# Escherichia coli Adenosylmethionine-8-amino-7-oxononanoate aminotransferase (bioA)

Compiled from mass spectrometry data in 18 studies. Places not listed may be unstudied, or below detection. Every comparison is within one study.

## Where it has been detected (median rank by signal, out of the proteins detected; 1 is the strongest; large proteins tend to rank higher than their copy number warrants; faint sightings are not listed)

  cultured cells (Escherichia coli with Escherichia virus T7)	no. 710 of 2700 (1 study)
  cultured cells	no. 920 of 1600 (10 studies, middle half 810 to 1300)
  biofilm	no. 1800 of 2600 (1 study)

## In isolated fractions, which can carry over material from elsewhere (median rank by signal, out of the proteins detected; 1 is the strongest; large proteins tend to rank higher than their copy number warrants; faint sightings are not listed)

  cultured cells, protein aggregates	no. 480 of 2400 (1 study)

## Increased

  Escherichia coli K-12 cells; editing-deficient IleRS vs wild-type IleRS, both with clpB deletion and norvaline added: 1.5× (n=4)
  Escherichia coli K-12 cells; norvaline added vs no addition, editing-deficient IleRS with clpB deletion: 2.4× (n=4)
  Escherichia coli K-12 cells; norvaline added vs no addition, editing-deficient IleRS: 2.4× (n=4)
  uropathogenic Escherichia coli CFT073 cells grown in MOPS glucose minimal medium; fur deletion vs wild type, anaerobic growth: 3.2× (n=3)
  uropathogenic Escherichia coli CFT073 cells grown in MOPS glucose minimal medium; aerobic vs anaerobic growth, wild type: 1.6× (n=3)
  Escherichia coli K-12 MG1655 cells grown in MOPS glucose minimal medium; fur deletion vs wild type, anaerobic growth: 2.7× (n=3)
  Escherichia coli K-12 MG1655 cells grown in MOPS glucose minimal medium; fur deletion vs wild type, aerobic growth: 4× (n=3)
  Escherichia coli K-12 DH5α cells grown in M9LB medium; early stationary phase vs exponential phase: 1.3× (n=3)
  Escherichia coli K-12 MG1655 cells grown in Gutnick minimal medium and nitrogen-starved for 24 h; sdsR deletion vs wild type: 1.7× (n=3)
  Escherichia coli K-12 MG1655 cells grown in Gutnick minimal medium and nitrogen-starved for 24 h; hfq deletion vs wild type: 1.8× (n=3)
  Escherichia coli ATCC 25922 grown to early stationary phase in Mueller-Hinton broth; nitroxoline-resistant mutant M1 vs wild type: 1.8× (n=4)
  Escherichia coli ATCC 25922 grown to early stationary phase in Mueller-Hinton broth; nitroxoline-resistant mutant M10 vs wild type: 2.1× (n=4)
  Escherichia coli ATCC 25922 cells grown in LB to early stationary phase; corramycin (0.125x MIC) vs DMSO: 2× (n=4)
  soluble fraction of E. coli delta metC cells grown in minimal medium to stationary phase; Resc4 expression vs natural metC expression: 2.7× (n=3)

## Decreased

  Escherichia coli K-12 DH5α cells grown in M9LB medium; exponential phase vs lag phase: 1.6× (n=3)
  Escherichia coli K-12 MG1655 cultures; lon E240K suppressor vs rnpA49 parent, both at 30 C: 1.5× (n=2)
  Escherichia coli K-12 MG1655 cultures; 5x rnpA49 amplification vs rnpA49 parent, both at 30 C: 1.5× (n=2)
  Escherichia coli BW25113 cells grown in M9 minimal medium; glucose plus casamino acids vs glucose only, argR deletion: 1.5× (n=3)